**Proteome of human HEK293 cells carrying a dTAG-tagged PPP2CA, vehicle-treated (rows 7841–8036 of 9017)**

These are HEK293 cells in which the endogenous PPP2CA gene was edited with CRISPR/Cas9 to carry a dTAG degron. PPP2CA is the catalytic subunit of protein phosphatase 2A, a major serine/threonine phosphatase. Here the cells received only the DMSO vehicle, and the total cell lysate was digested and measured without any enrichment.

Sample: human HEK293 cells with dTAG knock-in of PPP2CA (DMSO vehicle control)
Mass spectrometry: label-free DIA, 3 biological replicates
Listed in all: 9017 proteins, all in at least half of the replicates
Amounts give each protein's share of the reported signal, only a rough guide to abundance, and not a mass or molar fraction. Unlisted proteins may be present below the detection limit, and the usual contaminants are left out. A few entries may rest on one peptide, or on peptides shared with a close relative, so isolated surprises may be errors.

WNT11 (Protein Wnt-11) [O96014]: 2.3 ppm; KLHL8 (Kelch-like protein 8) [Q9P2G9]: 2.3 ppm; ZCCHC24 (Zinc finger CCHC domain-containing protein 24) [Q8N2G6]: 2.3 ppm; DOLK (Dolichol kinase) [Q9UPQ8]: 2.3 ppm; IFNGR1 (Interferon gamma receptor 1) [P15260]: 2.3 ppm; SLC10A7 (Sodium/bile acid cotransporter 7) [Q0GE19]: 2.3 ppm; AMN1 (Protein AMN1 homolog) [Q8IY45]: 2.3 ppm; WWC2 (Protein WWC2) [Q6AWC2]: 2.3 ppm; LAMA1 (Laminin subunit alpha-1) [P25391]: 2.3 ppm; SDK2 (Protein sidekick-2) [Q58EX2]: 2.3 ppm; CCN1 (CCN family member 1) [O00622]: 2.3 ppm; ST3GAL6 (Type 2 lactosamine alpha-2,3-sialyltransferase) [Q9Y274]: 2.3 ppm; SHROOM1 (Protein Shroom1) [Q2M3G4]: 2.3 ppm; KICS2 (KICSTOR subunit 2) [Q96MD2]: 2.3 ppm; SELENOI (Ethanolaminephosphotransferase 1) [Q9C0D9]: 2.3 ppm; ZNF335 (Zinc finger protein 335) [Q9H4Z2]: 2.3 ppm; HOXA3/HOXD3 (Homeobox protein Hox-A3) [O43365]: 2.3 ppm; SPA17 (Sperm surface protein Sp17) [Q15506]: 2.3 ppm; BBS9 (Protein PTHB1) [Q3SYG4]: 2.3 ppm; JUND (Transcription factor JunD) [P17535]: 2.3 ppm.
RIC1 (Guanine nucleotide exchange factor subunit RIC1) [Q4ADV7]: 2.2 ppm; NEK4 (Serine/threonine-protein kinase Nek4) [P51957]: 2.2 ppm; MIER3 (Mesoderm induction early response protein 3) [Q7Z3K6]: 2.2 ppm; POMT1 (Protein O-mannosyl-transferase 1) [Q9Y6A1]: 2.2 ppm; ZNF526 (Zinc finger protein 526) [Q8TF50]: 2.2 ppm; PFKFB4 (6-phosphofructo-2-kinase/fructose-2,6-bisphosphatase 4) [Q16877]: 2.2 ppm; KDM4C (Lysine-specific demethylase 4C) [Q9H3R0]: 2.2 ppm; LIFR (Leukemia inhibitory factor receptor) [P42702]: 2.2 ppm; ASAP2 (Arf-GAP with SH3 domain, ANK repeat and PH domain-containing protein 2) [O43150]: 2.2 ppm; CEP72 (Centrosomal protein of 72 kDa) [Q9P209]: 2.2 ppm; ITPRIPL1 (Inositol 1,4,5-trisphosphate receptor-interacting protein-like 1) [Q6GPH6]: 2.2 ppm; BTN3A3 (Butyrophilin subfamily 3 member A3) [O00478]: 2.2 ppm; CNNM2 (Metal transporter CNNM2) [Q9H8M5]: 2.2 ppm; ZNF664 (Zinc finger protein 664) [Q8N3J9]: 2.2 ppm; SH2D5 (SH2 domain-containing protein 5) [Q6ZV89]: 2.2 ppm; PPTC7 (Protein phosphatase PTC7 homolog) [Q8NI37]: 2.2 ppm; ICA1L (Islet cell autoantigen 1-like protein) [Q8NDH6]: 2.2 ppm; HVCN1 (Voltage-gated hydrogen channel 1) [Q96D96]: 2.2 ppm; DMWD (Dystrophia myotonica WD repeat-containing protein) [Q09019]: 2.2 ppm; BBC3: 2.2 ppm.
TULP4 (Tubby-related protein 4) [Q9NRJ4]: 2.2 ppm; RNF170 (E3 ubiquitin-protein ligase RNF170) [Q96K19]: 2.2 ppm; PPP2R3C (Serine/threonine-protein phosphatase 2A regulatory subunit B'' subunit gamma) [Q969Q6]: 2.2 ppm; FBXL8 (F-box/LRR-repeat protein 8) [Q96CD0]: 2.2 ppm; STX3 (Syntaxin-3) [Q13277]: 2.2 ppm; MEX3D (RNA-binding protein MEX3D) [Q86XN8]: 2.2 ppm; AMACR (Alpha-methylacyl-CoA racemase) [Q9UHK6]: 2.2 ppm; CA12 (Carbonic anhydrase 12) [O43570]: 2.2 ppm; ALX1 (ALX homeobox protein 1) [Q15699]: 2.2 ppm; POC5 (Centrosomal protein POC5) [Q8NA72]: 2.2 ppm; SMPD2 (Sphingomyelin phosphodiesterase 2) [O60906]: 2.2 ppm; SNAPC2 (snRNA-activating protein complex subunit 2) [Q13487]: 2.2 ppm; DCLRE1B (5' exonuclease Apollo) [Q9H816]: 2.2 ppm; SLC35B4 (Nucleotide sugar transporter SLC35B4) [Q969S0]: 2.2 ppm; MNX1 (Motor neuron and pancreas homeobox protein 1) [P50219]: 2.2 ppm; EFNB3 (Ephrin-B3) [Q15768]: 2.2 ppm; TENT4A (Terminal nucleotidyltransferase 4A) [Q5XG87]: 2.2 ppm; FIGN (Fidgetin) [Q5HY92]: 2.2 ppm; TGFBR1 (TGF-beta receptor type-1) [P36897]: 2.2 ppm; TASP1 (Threonine aspartase 1) [Q9H6P5]: 2.2 ppm.
SPINT1 (Kunitz-type protease inhibitor 1) [O43278]: 2.2 ppm; SYP (Synaptophysin) [P08247]: 2.2 ppm; SPRTN (DNA-dependent metalloprotease SPRTN) [Q9H040]: 2.2 ppm; ZSWIM6 (Zinc finger SWIM domain-containing protein 6) [Q9HCJ5]: 2.2 ppm; TMEM164 (Transmembrane protein 164) [Q5U3C3]: 2.2 ppm; NIPA1 (Magnesium transporter NIPA1) [Q7RTP0]: 2.2 ppm; WDR25 (WD repeat-containing protein 25) [Q64LD2]: 2.2 ppm; C2CD2L (Phospholipid transfer protein C2CD2L) [O14523]: 2.2 ppm; SFR1 (Swi5-dependent recombination DNA repair protein 1 homolog) [Q86XK3]: 2.1 ppm; FOXJ2 (Forkhead box protein J2) [Q9P0K8]: 2.1 ppm; ZNF652 (Zinc finger protein 652) [Q9Y2D9]: 2.1 ppm; BACH2 (Transcription regulator protein BACH2) [Q9BYV9]: 2.1 ppm; SGCE (Epsilon-sarcoglycan) [O43556]: 2.1 ppm; HTRA1 (Serine protease HTRA1) [Q92743]: 2.1 ppm; HGFAC (Hepatocyte growth factor activator serine protease) [Q04756]: 2.1 ppm; CNST (Consortin) [Q6PJW8]: 2.1 ppm; REV3L (DNA polymerase zeta catalytic subunit) [O60673]: 2.1 ppm; RUBCN (Run domain Beclin-1-interacting and cysteine-rich domain-containing protein) [Q92622]: 2.1 ppm; ATXN1 (Ataxin-1) [P54253]: 2.1 ppm; TRAF3IP2 (E3 ubiquitin ligase TRAF3IP2) [O43734]: 2.1 ppm.
ATF6B (Cyclic AMP-dependent transcription factor ATF-6 beta) [Q99941]: 2.1 ppm; ZKSCAN5 (Zinc finger protein with KRAB and SCAN domains 5) [Q9Y2L8]: 2.1 ppm; TCF12 (Transcription factor 12) [Q99081]: 2.1 ppm; GOLM2 (Protein GOLM2) [Q6P4E1]: 2.1 ppm; HES4 (Transcription factor HES-4) [Q9HCC6]: 2.1 ppm; TMEM186 (Transmembrane protein 186) [Q96B77]: 2.1 ppm; GPRC5C (G-protein coupled receptor family C group 5 member C) [Q9NQ84]: 2.1 ppm; TMEM184B (Transmembrane protein 184B) [Q9Y519]: 2.1 ppm; E4F1 (Transcription factor E4F1) [Q66K89]: 2.1 ppm; ADAP1 (Arf-GAP with dual PH domain-containing protein 1) [O75689]: 2.1 ppm; RASSF3 (Ras association domain-containing protein 3) [Q86WH2]: 2.1 ppm; EPHB2 (Ephrin type-B receptor 2) [P29323]: 2.1 ppm; SCML1 (Sex comb on midleg-like protein 1) [Q9UN30]: 2.1 ppm; CCPG1 (Cell cycle progression protein 1) [Q9ULG6]: 2.1 ppm; PEDS1 (Plasmanylethanolamine desaturase 1) [A5PLL7]: 2.1 ppm; YIPF1 (Protein YIPF1) [Q9Y548]: 2.1 ppm; NHLRC3 (NHL repeat-containing protein 3) [Q5JS37]: 2.1 ppm; STK16 (Serine/threonine-protein kinase 16) [O75716]: 2.1 ppm; METTL6 (tRNA N(3)-cytidine methyltransferase METTL6) [Q8TCB7]: 2.1 ppm; IRF5 (Interferon regulatory factor 5) [Q13568]: 2.1 ppm.
MALSU1 (Mitochondrial assembly of ribosomal large subunit protein 1) [Q96EH3]: 2.1 ppm; BAHD1 (Bromo adjacent homology domain-containing 1 protein) [Q8TBE0]: 2.1 ppm; ZSWIM3 (Zinc finger SWIM domain-containing protein 3) [Q96MP5]: 2.1 ppm; APOL2 (Apolipoprotein L2) [Q9BQE5]: 2.1 ppm; METTL18 (Histidine protein methyltransferase 1 homolog) [O95568]: 2.1 ppm; ALKBH6 (Probable RNA/DNA demethylase ALKBH6) [Q3KRA9]: 2.1 ppm; ZNF655 (Zinc finger protein 655) [Q8N720]: 2.1 ppm; ENTPD4 (Ectonucleoside triphosphate diphosphohydrolase 4) [Q9Y227]: 2.1 ppm; LIMD2 (LIM domain-containing protein 2) [Q9BT23]: 2.1 ppm; MCOLN3 (Mucolipin-3) [Q8TDD5]: 2.1 ppm; LIAT1 (Protein LIAT1) [Q6ZQX7]: 2.1 ppm; KIAA0586 (Protein TALPID3) [Q9BVV6]: 2.1 ppm; NET1 (Neuroepithelial cell-transforming gene 1 protein) [Q7Z628]: 2.1 ppm; ANKH (Mineralization regulator ANKH) [Q9HCJ1]: 2.1 ppm; LRP6 (Low-density lipoprotein receptor-related protein 6) [O75581]: 2.1 ppm; MAP2 (Microtubule-associated protein 2) [P11137]: 2.1 ppm; B3GNT2 (N-acetyllactosaminide beta-1,3-N-acetylglucosaminyltransferase 2) [Q9NY97]: 2.1 ppm; RNASEL (2-5A-dependent ribonuclease) [Q05823]: 2.1 ppm; MTF1 (Metal regulatory transcription factor 1) [Q14872]: 2.1 ppm; CRYM (Ketimine reductase mu-crystallin) [Q14894]: 2.1 ppm.
DPH3 (Diphthamide biosynthesis protein 3) [Q96FX2]: 2.1 ppm; ZNF536 (Zinc finger protein 536) [O15090]: 2.1 ppm; FOXM1 (Forkhead box protein M1) [Q08050]: 2.1 ppm; SLC27A6 (Long-chain fatty acid transport protein 6) [Q9Y2P4]: 2 ppm; ZBED8: 2 ppm; CCDC32 (Coiled-coil domain-containing protein 32) [Q9BV29]: 2 ppm; TMEM138 (Transmembrane protein 138) [Q9NPI0]: 2 ppm; BCDIN3D (RNA 5'-monophosphate methyltransferase) [Q7Z5W3]: 2 ppm; POLL (DNA polymerase lambda) [Q9UGP5]: 2 ppm; CEP120 (Centrosomal protein of 120 kDa) [Q8N960]: 2 ppm; NOL4L (Nucleolar protein 4-like) [Q96MY1]: 2 ppm; MBTD1 (MBT domain-containing protein 1) [Q05BQ5]: 2 ppm; TFPI (Tissue factor pathway inhibitor) [P10646]: 2 ppm; CTNNBIP1 (Beta-catenin-interacting protein 1) [Q9NSA3]: 2 ppm; SLC44A2 (Choline transporter-like protein 2) [Q8IWA5]: 2 ppm; SYN2 (Synapsin-2) [Q92777]: 2 ppm; SH2D3A (SH2 domain-containing protein 3A) [Q9BRG2]: 2 ppm; FUZ (Protein fuzzy homolog) [Q9BT04]: 2 ppm; SYTL4 (Synaptotagmin-like protein 4) [Q96C24]: 2 ppm; BTD (Biotinidase) [P43251]: 2 ppm.
INTU (Protein inturned) [Q9ULD6]: 2 ppm; TMEM39B (Transmembrane protein 39B) [Q9GZU3]: 2 ppm; NELL2 (Protein kinase C-binding protein NELL2) [Q99435]: 2 ppm; REXO1 (RNA exonuclease 1 homolog) [Q8N1G1]: 2 ppm; NXT1 (NTF2-related export protein 1) [Q9UKK6]: 2 ppm; TMTC4 (Protein O-mannosyl-transferase TMTC4) [Q5T4D3]: 2 ppm; UBOX5 (RING finger protein 37) [O94941]: 2 ppm; ATP1A3 (Sodium/potassium-transporting ATPase subunit alpha-3) [P13637]: 2 ppm; RPGRIP1L (Protein fantom) [Q68CZ1]: 2 ppm; ACVR2A (Activin receptor type-2A) [P27037]: 2 ppm; SLC25A14 (Brain mitochondrial carrier protein 1) [O95258]: 2 ppm; DLGAP4 (Disks large-associated protein 4) [Q9Y2H0]: 2 ppm; KDM4D (Lysine-specific demethylase 4D) [Q6B0I6]: 2 ppm; NAB1 (NGFI-A-binding protein 1) [Q13506]: 2 ppm; OTUD1 (OTU domain-containing protein 1) [Q5VV17]: 2 ppm; PDK2 ([Pyruvate dehydrogenase (acetyl-transferring)] kinase isozyme 2, mitochondrial) [Q15119]: 2 ppm; JUNB (Transcription factor JunB) [P17275]: 2 ppm; FANCG (Fanconi anemia group G protein) [O15287]: 2 ppm; SIPA1L2 (Signal-induced proliferation-associated 1-like protein 2) [Q9P2F8]: 2 ppm; SULF2 (Extracellular sulfatase Sulf-2) [Q8IWU5]: 2 ppm.
PLEKHO1 (Pleckstrin homology domain-containing family O member 1) [Q53GL0]: 2 ppm; CSDC2 (Cold shock domain-containing protein C2) [Q9Y534]: 2 ppm; NCOA4 (Nuclear receptor coactivator 4) [Q13772]: 2 ppm; DZIP3 (E3 ubiquitin-protein ligase DZIP3) [Q86Y13]: 2 ppm; RBM11 (Splicing regulator RBM11) [P57052]: 2 ppm; PHC1 (Polyhomeotic-like protein 1) [P78364]: 2 ppm; CCND2 (G1/S-specific cyclin-D2) [P30279]: 2 ppm; INPP5E (Phosphatidylinositol polyphosphate 5-phosphatase type IV) [Q9NRR6]: 2 ppm; SECISBP2 (Selenocysteine insertion sequence-binding protein 2) [Q96T21]: 2 ppm; KLHL23 (Kelch-like protein 23) [Q8NBE8]: 2 ppm; LMO4 (LIM domain transcription factor LMO4) [P61968]: 2 ppm; WNT5A (Protein Wnt-5a) [P41221]: 2 ppm; CTC1 (CST complex subunit CTC1) [Q2NKJ3]: 2 ppm; TMCO6 (Transmembrane and coiled-coil domain-containing protein 6) [Q96DC7]: 2 ppm; HPS5 (BLOC-2 complex member HPS5) [Q9UPZ3]: 2 ppm; PERP (p53 apoptosis effector related to PMP-22) [Q96FX8]: 2 ppm; ALX4 (Homeobox protein aristaless-like 4) [Q9H161]: 2 ppm; PLEKHG4 (Puratrophin-1) [Q58EX7]: 2 ppm; C1orf226 (Uncharacterized protein C1orf226) [A1L170]: 2 ppm; RIN3 (Ras and Rab interactor 3) [Q8TB24]: 2 ppm.
CDIN1 (CDAN1-interacting nuclease 1) [Q9Y2V0]: 2 ppm; ZNF624 (Zinc finger protein 624) [Q9P2J8]: 2 ppm; PRAG1 (Inactive tyrosine-protein kinase PRAG1) [Q86YV5]: 1.9 ppm; EXT1 (Exostosin-1) [Q16394]: 1.9 ppm; SRF (Serum response factor) [P11831]: 1.9 ppm; NAA11 (N-alpha-acetyltransferase 11) [Q9BSU3]: 1.9 ppm; QSOX1 (Sulfhydryl oxidase 1) [O00391]: 1.9 ppm; ZNF296 (Zinc finger protein 296) [Q8WUU4]: 1.9 ppm; ODC1 (Ornithine decarboxylase) [P11926]: 1.9 ppm; CYB561D2 (Transmembrane reductase CYB561D2) [O14569]: 1.9 ppm; STEAP2 (Metalloreductase STEAP2) [Q8NFT2]: 1.9 ppm; TAZ: 1.9 ppm; GGT1/GGT3P (Glutathione hydrolase 1 proenzyme) [P19440]: 1.9 ppm; MFHAS1 (Malignant fibrous histiocytoma-amplified sequence 1) [Q9Y4C4]: 1.9 ppm; ZNF446 (Zinc finger protein 446) [Q9NWS9]: 1.9 ppm; CUEDC1 (CUE domain-containing protein 1) [Q9NWM3]: 1.9 ppm.